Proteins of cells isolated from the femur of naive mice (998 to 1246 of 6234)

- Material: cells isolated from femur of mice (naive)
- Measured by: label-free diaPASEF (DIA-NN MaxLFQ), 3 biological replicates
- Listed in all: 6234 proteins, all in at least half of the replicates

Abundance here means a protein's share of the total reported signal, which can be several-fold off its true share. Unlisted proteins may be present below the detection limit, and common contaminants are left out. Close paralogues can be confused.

rank	symbol	protein	abundance (ppm)
998	Rpl27a	Large ribosomal subunit protein uL15	150
999	Sbf1	Myotubularin-related protein 5	150
1000	Aff4	AF4/FMR2 family member 4	150
1001	Ppp1r12a	Protein phosphatase 1 regulatory subunit 12A	150
1002	Usp14	Ubiquitin carboxyl-terminal hydrolase 14	150
1003	Mtrex	Exosome RNA helicase MTR4	150
1004	Rab44	Ras-related protein Rab-44	150
1005	Rbbp7	Histone-binding protein RBBP7	150
1006	Pdlim5	PDZ and LIM domain protein 5	150
1007	Vps4b	Vacuolar protein sorting-associated protein 4B	150
1008	Nmral1	NmrA-like family domain-containing protein 1	150
1009	Vps35	Vacuolar protein sorting-associated protein 35	150
1010	Kars1	Lysine--tRNA ligase	140
1011	Pde1a	Dual specificity calcium/calmodulin-dependent 3',5'-cyclic nucleotide phosphodiesterase 1A	140
1012	Myg1	MYG1 exonuclease	140
1013	Vat1	Synaptic vesicle membrane protein VAT-1 homolog	140
1014	Mthfd1l	Monofunctional C1-tetrahydrofolate synthase, mitochondrial	140
1015	Tecr	Very-long-chain enoyl-CoA reductase	140
1016	Rpn2	Dolichyl-diphosphooligosaccharide--protein glycosyltransferase subunit 2	140
1017	Aldh9a1	4-trimethylaminobutyraldehyde dehydrogenase	140
1018	Tom1	Target of Myb1 membrane trafficking protein	140
1019	Luc7l2	Putative RNA-binding protein Luc7-like 2	140
1020	Mcm5	DNA replication licensing factor MCM5	140
1021	Hnrnpul2	Heterogeneous nuclear ribonucleoprotein U-like protein 2	140
1022	Psmd13	26S proteasome non-ATPase regulatory subunit 13	140
1023	Atp6v0d1	V-type proton ATPase subunit d 1	140
1024	Glrx3	Glutaredoxin-3	140
1025	Nt5c	5'(3')-deoxyribonucleotidase, cytosolic type	140
1026	Rtn1	Reticulon-1	140
1027	Sh3glb1	Endophilin-B1	140
1028	Mta2	Metastasis-associated protein MTA2	140
1029	H2ac21	Histone H2A type 2-B	140
1030	Ptprcap	Protein tyrosine phosphatase receptor type C-associated protein	140
1031	Itgal	Integrin alpha-L	140
1032	Nap1l4	Nucleosome assembly protein 1-like 4	140
1033	Fnbp1	Formin-binding protein 1	140
1034	Atp5f1e	ATP synthase F(1) complex subunit epsilon, mitochondrial	140
1035	Gclm	Glutamate--cysteine ligase regulatory subunit	140
1036	Lig1	DNA ligase 1	140
1037	Mpp1	55 kDa erythrocyte membrane protein	140
1038	Psma7	Proteasome subunit alpha type-7	140
1039	Hspa1l/Hspa1b	Heat shock 70 kDa protein 1-like	140
1040	Magoh/Magohb	Protein mago nashi homolog	140
1041	Pstpip1	Proline-serine-threonine phosphatase-interacting protein 1	140
1042	Dmxl2	DmX-like protein 2	140
1043	Rcc1	Regulator of chromosome condensation	140
1044	Pml	Protein PML	140
1045	Rrbp1	Ribosome-binding protein 1	140
1046	Rnaseh2c	Ribonuclease H2 subunit C	140
1047	Dnajc9	DnaJ homolog subfamily C member 9	140
1048	Ddx1	ATP-dependent RNA helicase DDX1	140
1049	Plbd1	Phospholipase B-like 1	140
1050	Siglec1	Sialoadhesin	140
1051	Rnaset2a/Rnaset2b	Ribonuclease T2-A	140
1052	Psmd1	26S proteasome non-ATPase regulatory subunit 1	140
1053	Ttf1	Transcription termination factor 1	140
1054	Ago2	Protein argonaute-2	140
1055	Eif3g	Eukaryotic translation initiation factor 3 subunit G	140
1056	Smarce1	SWI/SNF-related matrix-associated actin-dependent regulator of chromatin subfamily E member 1	140
1057	Atp5mf	ATP synthase F(0) complex subunit f, mitochondrial	140
1058	Txndc12	Thioredoxin domain-containing protein 12	140
1059	Cdk5rap2	CDK5 regulatory subunit-associated protein 2	140
1060	Tut7	Terminal uridylyltransferase 7	140
1061	Cggbp1	CGG triplet repeat-binding protein 1	140
1062	Aldh3a1	Aldehyde dehydrogenase, dimeric NADP-preferring	140
1063	Idh3g	Isocitrate dehydrogenase [NAD] subunit gamma 1, mitochondrial	140
1064	Ipo5	Importin-5	140
1065	Clns1a	Methylosome subunit pICln	140
1066	Tubb6	Tubulin beta-6 chain	140
1067	Gmfb	Glia maturation factor beta	140
1068	Ldhb	L-lactate dehydrogenase B chain	140
1069	Aldh3b1	Aldehyde dehydrogenase family 3 member B1	140
1070	Mad2l1	Mitotic spindle assembly checkpoint protein MAD2A	140
1071	Smc3	Structural maintenance of chromosomes protein 3	140
1072	Mpst	3-mercaptopyruvate sulfurtransferase	140
1073	Lap3	Cytosol aminopeptidase	140
1074	Septin9	Septin-9	140
1075	Ndufa13	NADH dehydrogenase [ubiquinone] 1 alpha subcomplex subunit 13	140
1076	Niban1	Protein Niban 1	140
1077	Cpne3	Copine-3	140
1078	Pld4	5'-3' exonuclease PLD4	140
1079	Cttnbp2	Cortactin-binding protein 2	140
1080	Dhfr	Dihydrofolate reductase	140
1081	Rnf213	E3 ubiquitin-protein ligase RNF213	140
1082	Hk1	Hexokinase-1	140
1083	Atp2a2	Sarcoplasmic/endoplasmic reticulum calcium ATPase 2	140
1084	Dnajc11	DnaJ homolog subfamily C member 11	140
1085	Pik3ap1	Phosphoinositide 3-kinase adapter protein 1	140
1086	Ccdc22	Coiled-coil domain-containing protein 22	140
1087	Rps2	Small ribosomal subunit protein uS5	140
1088	Itgb7	Integrin beta-7	140
1089	Mycbp	c-Myc-binding protein	140
1090	Dtymk	Thymidylate kinase	130
1091	Trappc3	Trafficking protein particle complex subunit 3	130
1092	Mybbp1a	Myb-binding protein 1A	130
1093	Ndufa7	NADH dehydrogenase [ubiquinone] 1 alpha subcomplex subunit 7	130
1094	Bclaf1	Bcl-2-associated transcription factor 1	130
1095	Myo1f	Unconventional myosin-If	130
1096	Pcdh8	Protocadherin-8	130
1097	Bola2	BolA-like protein 2	130
1098	Kif5b	Kinesin-1 heavy chain	130
1099	Cpsf6	Cleavage and polyadenylation specificity factor subunit 6	130
1100	Lsm8	U6 snRNA-associated Sm-like protein LSm8	130
1101	Rrm1	Ribonucleoside-diphosphate reductase large subunit	130
1102	Prps1	Ribose-phosphate pyrophosphokinase 1	130
1103	Plp2	Proteolipid protein 2	130
1104	Mocs3	Adenylyltransferase and sulfurtransferase MOCS3	130
1105	Hmox2	Heme oxygenase 2	130
1106	Nudcd3	NudC domain-containing protein 3	130
1107	Psmb4	Proteasome subunit beta type-4	130
1108	Txn2	Thioredoxin, mitochondrial	130
1109	P10404	MLV-related proviral Env polyprotein	130
1110	Lgals9	Galectin-9	130
1111	Eps15	Epidermal growth factor receptor substrate 15	130
1112	Snx5	Sorting nexin-5	130
1113	Gtf2a1	Transcription initiation factor IIA subunit 1	130
1114	Atp5pb	ATP synthase peripheral stalk subunit b, mitochondrial	130
1115	Ptgr1	Prostaglandin reductase 1	130
1116	Btf3l4	Transcription factor BTF3 homolog 4	130
1117	Dnaja1	DnaJ homolog subfamily A member 1	130
1118	Snrpg	Small nuclear ribonucleoprotein G	130
1119	Arpp19	cAMP-regulated phosphoprotein 19	130
1120	Ada	Adenosine deaminase	130
1121	Top2a	DNA topoisomerase 2-alpha	130
1122	Parvg	Gamma-parvin	130
1123	Ddx39b	Spliceosome RNA helicase Ddx39b	130
1124	Ndufb2	NADH dehydrogenase [ubiquinone] 1 beta subcomplex subunit 2, mitochondrial	130
1125	Sugt1	Protein SGT1 homolog	130
1126	Qdpr	Dihydropteridine reductase	130
1127	Trip13	Pachytene checkpoint protein 2 homolog	130
1128	Fcgr3	Low affinity immunoglobulin gamma Fc region receptor III	130
1129	Lrrfip2	Leucine-rich repeat flightless-interacting protein 2	130
1130	Spcs2	Signal peptidase complex subunit 2	130
1131	Ak3	GTP:AMP phosphotransferase AK3, mitochondrial	130
1132	Gspt1	Eukaryotic peptide chain release factor GTP-binding subunit ERF3A	130
1133	Uros	Uroporphyrinogen-III synthase	130
1134	Ndufs2	NADH dehydrogenase [ubiquinone] iron-sulfur protein 2, mitochondrial	130
1135	Phb2	Prohibitin-2	130
1136	Arhgap1	Rho GTPase-activating protein 1	130
1137	Nampt	Nicotinamide phosphoribosyltransferase	130
1138	Chmp4b	Charged multivesicular body protein 4b	130
1139	Grk3/Grk2	G protein-coupled receptor kinase 3	130
1140	Hsph1	Heat shock protein 105 kDa	130
1141	Lman1	Protein ERGIC-53	130
1142	Eif3j1/Eif3j2	Eukaryotic translation initiation factor 3 subunit J-A	130
1143	Dnajb1	DnaJ homolog subfamily B member 1	130
1144	Sash3	SAM and SH3 domain-containing protein 3	130
1145	Twf2	Twinfilin-2	130
1146	Ube2c	Ubiquitin-conjugating enzyme E2 C	130
1147	Ddah1	N(G),N(G)-dimethylarginine dimethylaminohydrolase 1	130
1148	Inpp5f	Phosphatidylinositide phosphatase SAC2	130
1149	Tmem43	Transmembrane protein 43	130
1150	Ubxn1	UBX domain-containing protein 1	130
1151	Fn3krp	Ketosamine-3-kinase	130
1152	Prcp	Lysosomal Pro-X carboxypeptidase	130
1153	Ndufb10	NADH dehydrogenase [ubiquinone] 1 beta subcomplex subunit 10	130
1154	Specc1	Cytospin-B	130
1155	Stk26	Serine/threonine-protein kinase 26	130
1156	Ttn	Titin	130
1157	Ccdc171	Coiled-coil domain-containing protein 171	130
1158	Ube2m	NEDD8-conjugating enzyme Ubc12	130
1159	Rad54b	DNA repair and recombination protein RAD54B	130
1160	Rbm14	RNA-binding protein 14	130
1161	Acly	ATP-citrate synthase	130
1162	Myo1g	Unconventional myosin-Ig	130
1163	Uggt2	UDP-glucose glycoprotein glucosyltransferase 2	130
1164	Gars1	Glycine--tRNA ligase	130
1165	Actr1a/Actr1b	Alpha-centractin	130
1166	Usp15	Ubiquitin carboxyl-terminal hydrolase 15	130
1167	Ndufab1	Acyl carrier protein, mitochondrial	130
1168	Cyba	Cytochrome b-245 light chain	130
1169	Sf1	Splicing factor 1	130
1170	Atp1a2	Sodium/potassium-transporting ATPase subunit alpha-2	130
1171	Treml1	Trem-like transcript 1 protein	130
1172	C4b	Complement C4-B	130
1173	Csrp1	Cysteine and glycine-rich protein 1	130
1174	Uqcrc2	Cytochrome b-c1 complex subunit 2, mitochondrial	130
1175	Dhx15	ATP-dependent RNA helicase DHX15	130
1176	Smarcc1	SWI/SNF complex subunit SMARCC1	130
1177	Spi1	Transcription factor PU.1	130
1178	Ap2m1	AP-2 complex subunit mu	130
1179	Pgm1	Phosphoglucomutase-1	130
1180	Ubtf	Nucleolar transcription factor 1	130
1181	Psmb10	Proteasome subunit beta type-10	130
1182	Derpc	Decreased expression in renal and prostate cancer protein	130
1183	Nans	N-acetylneuraminate-9-phosphate synthase	130
1184	Rac1	Ras-related C3 botulinum toxin substrate 1	130
1185	Gng12	Guanine nucleotide-binding protein G(I)/G(S)/G(O) subunit gamma-12	130
1186	Tubb3	Tubulin beta-3 chain	130
1187	Diaph1	Protein diaphanous homolog 1	120
1188	Arhgap45	Rho GTPase-activating protein 45	120
1189	Acadm	Medium-chain specific acyl-CoA dehydrogenase, mitochondrial	120
1190	Copb2	Coatomer subunit beta'	120
1191	Apeh	Acylamino-acid-releasing enzyme	120
1192	Tpp2	Tripeptidyl-peptidase 2	120
1193	Lypla2	Acyl-protein thioesterase 2	120
1194	Uri1	Unconventional prefoldin RPB5 interactor	120
1195	Ptpn11	Tyrosine-protein phosphatase non-receptor type 11	120
1196	Ndufb4	NADH dehydrogenase [ubiquinone] 1 beta subcomplex subunit 4	120
1197	Aip	AH receptor-interacting protein	120
1198	Tapbp	Tapasin	120
1199	Slbp	Histone RNA hairpin-binding protein	120
1200	Ndufv2	NADH dehydrogenase [ubiquinone] flavoprotein 2, mitochondrial	120
1201	Fubp3	Far upstream element (FUSE)-binding protein 3	120
1202	Rab6a/Rab6b	Ras-related protein Rab-6A	120
1203	Fgr	Tyrosine-protein kinase Fgr	120
1204	B4galnt1	Beta-1,4 N-acetylgalactosaminyltransferase 1	120
1205	Tnnt3	Troponin T, fast skeletal muscle	120
1206	Nfu1	NFU1 iron-sulfur cluster scaffold homolog, mitochondrial	120
1207	Psmd14	26S proteasome non-ATPase regulatory subunit 14	120
1208	Stt3a	Dolichyl-diphosphooligosaccharide--protein glycosyltransferase subunit STT3A	120
1209	Snrpd2	Small nuclear ribonucleoprotein Sm D2	120
1210	Ndufa10	NADH dehydrogenase [ubiquinone] 1 alpha subcomplex subunit 10, mitochondrial	120
1211	Cdh19	Cadherin 19, type 2	120
1212	Csk	Tyrosine-protein kinase CSK	120
1213	Fga	Fibrinogen alpha chain	120
1214	Dpysl2	Dihydropyrimidinase-related protein 2	120
1215	Cd63	CD63 antigen	120
1216	Prkcd	Protein kinase C delta type	120
1217	Farsb	Phenylalanine--tRNA ligase beta subunit	120
1218	Gyg1	Glycogenin-1	120
1219	Strap	Serine-threonine kinase receptor-associated protein	120
1220	Apex1	DNA repair nuclease/redox regulator APEX1	120
1221	Dnttip2	Deoxynucleotidyltransferase terminal-interacting protein 2	120
1222	Ptms	Parathymosin	120
1223	Dnm3	Dynamin-3	120
1224	Top1mt	DNA topoisomerase I, mitochondrial	120
1225	Rdx	Radixin	120
1226	Ccdc88b	Coiled-coil domain-containing protein 88B	120
1227	Gpsm3	G-protein-signaling modulator 3	120
1228	Prpf31	U4/U6 small nuclear ribonucleoprotein Prp31	120
1229	Chd5/Chd4	Chromodomain-helicase-DNA-binding protein 5	120
1230	Lrrfip1	Leucine-rich repeat flightless-interacting protein 1	120
1231	Ube2l6	Ubiquitin/ISG15-conjugating enzyme E2 L6	120
1232	Lama3	Laminin subunit alpha-3	120
1233	Gimap4	GTPase IMAP family member 4	120
1234	Fn1	Fibronectin	120
1235	Picalm	Phosphatidylinositol-binding clathrin assembly protein	120
1236	Map3k3	Mitogen-activated protein kinase kinase kinase 3	120
1237	Tbca	Tubulin-specific chaperone A	120
1238	Cbfb	Core-binding factor subunit beta	120
1239	Dad1	Dolichyl-diphosphooligosaccharide--protein glycosyltransferase subunit DAD1	120
1240	Adh5	Alcohol dehydrogenase class-3	120
1241	Uggt1	UDP-glucose:glycoprotein glucosyltransferase 1	120
1242	Cstb	Cystatin-B	120
1243	Macf1	Microtubule-actin cross-linking factor 1, isoforms 1/2/3/4	120
1244	Prep	Prolyl endopeptidase	120
1245	Puf60	Poly(U)-binding-splicing factor PUF60	120
1246	Zc3h7a	Zinc finger CCCH type-containing 7 A	120